## Zymomonas mobilis ZMO0084, CheX protein

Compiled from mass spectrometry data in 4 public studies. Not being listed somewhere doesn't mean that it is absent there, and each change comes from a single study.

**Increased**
oxygen exposure for 60 min vs anaerobic time zero [Zymomonas mobilis ZM4 cultures in minimal glucose medium]: 1.6x (n=3)
oxygen exposure for 120 min vs anaerobic time zero [Zymomonas mobilis ZM4 cultures in minimal glucose medium]: 2x (n=3)
25% hydrolysate vs minimal medium [Zymomonas mobilis ZM4 cultures grown anaerobically]: 2.1x (n=3)
50% hydrolysate vs minimal medium [Zymomonas mobilis ZM4 cultures grown anaerobically]: 3.1x (n=3)
100% hydrolysate vs minimal medium [Zymomonas mobilis ZM4 cultures grown anaerobically]: 3.9x (n=3)

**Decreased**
cellobiose-adapted growth vs glucose growth [cell pellets of Zymomonas mobilis ZM4 expressing Caulobacter crescentus glycosyl hydrolase GH3]: 2.4x (n=3)
sucrose-adapted growth vs glucose growth [cell pellets of Zymomonas mobilis ZM4 expressing Caulobacter crescentus glycosyl hydrolase GH3]: 1.7x (n=3)
6 h vs first sample during ammonium-limited shift to N2 fixation [anaerobic minimal-medium cultures of Zymomonas mobilis ZM4 grown on glucose]: 1.7x (n=3)